## TG 14:0_30:0

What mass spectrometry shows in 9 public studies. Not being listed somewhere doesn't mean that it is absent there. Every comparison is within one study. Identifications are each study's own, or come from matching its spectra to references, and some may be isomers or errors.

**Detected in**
blood plasma (Homo sapiens) — 3 studies
blood serum (Homo sapiens) — 1 study
umbilical cord blood plasma (Homo sapiens) — 1 study
MCF-7 cells (Homo sapiens) — 1 study
T-47D cells (Homo sapiens) — 1 study
A549 cells (Homo sapiens) — 1 study
bone marrow-derived macrophages (Mus musculus) — 1 study
liver (Mus musculus) — 1 study

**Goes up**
TLR2 ligand (48 h) vs untreated — bone marrow-derived macrophages from male C57BL/6J mice — quantified only in TLR2 (n=4)
TLR7 ligand (48 h) vs untreated — bone marrow-derived macrophages from male C57BL/6J mice — quantified only in TLR7 (n=4)
TLR9 ligand (48 h) vs untreated — bone marrow-derived macrophages from male C57BL/6J mice — quantified only in TLR9 (n=4)
TLR2 ligand (48 h) vs no ligand, both preloaded with acetylated LDL — bone marrow-derived macrophages from male C57BL/6J mice — 1.8× (n=4); this study has 4 more such comparisons
TLR2 ligand (24 h) vs untreated — bone marrow-derived macrophages differentiated in culture from C57BL/6J mice — 2.8× (n=4)
TLR3 ligand (24 h) vs untreated — bone marrow-derived macrophages differentiated in culture from C57BL/6J mice — 1.7× (n=4)
TLR4 ligand (24 h) vs untreated — bone marrow-derived macrophages differentiated in culture from C57BL/6J mice — 2.2× (n=4)
TLR7 ligand (24 h) vs untreated — bone marrow-derived macrophages differentiated in culture from C57BL/6J mice — 2.9× (n=4); this study has 6 more such comparisons
interferon-beta vs untreated — bone marrow-derived macrophages from C57BL/6J mice, wild-type — 2.6× (n=4)
interferon-gamma vs untreated — bone marrow-derived macrophages from C57BL/6J mice, wild-type — 2.2× (n=4)
TLR3 ligand vs untreated — bone marrow-derived macrophages from C57BL/6J mice, wild-type — 11× (n=4)
TLR4 ligand vs untreated — bone marrow-derived macrophages from C57BL/6J mice, wild-type — 27× (n=4); this study has 2 more such comparisons
giredestrant (1 nM, 7 days) vs DMSO — human MCF-7 breast cancer cells — 2.1× (n=4)
giredestrant plus palbociclib (7 days) vs DMSO — human MCF-7 breast cancer cells — 4× (n=4)

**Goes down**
giredestrant (1 nM, 7 days) vs DMSO — human T-47D breast cancer cells — 1.7× (n=4)
palbociclib (200 nM, 7 days) vs DMSO — human T-47D breast cancer cells — 1.6× (n=4)
giredestrant plus palbociclib (7 days) vs DMSO — human T-47D breast cancer cells — 1.7× (n=4)